Uncharacterized protein (C4B63_52g168) in Trypanosoma cruzi

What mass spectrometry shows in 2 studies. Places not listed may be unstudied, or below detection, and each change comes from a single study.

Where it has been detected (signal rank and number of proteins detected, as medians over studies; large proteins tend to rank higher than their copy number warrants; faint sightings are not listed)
• trypomastigotes [#980 of 2300 (1 study)]
• cultured cells [#1200 of 3200 (1 study)]
• cultured cells (Trypanosoma cruzi with Rattus norvegicus) [#1200 of 3100 (1 study)]

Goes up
• metacyclic trypomastigotes vs epimastigotes — Trypanosoma cruzi Sylvio X10 metacyclic trypomastigotes purified from culture vs Trypanosoma cruzi Sylvio X10 epimastigotes from axenic culture — 2.6× (n=4)
• cell-derived trypomastigotes vs epimastigotes — Trypanosoma cruzi Sylvio X10 cell culture-derived trypomastigotes from infected H9-C2 cardiomyocyte cultures vs Trypanosoma cruzi Sylvio X10 epimastigotes from axenic culture — 1.9× (n=4)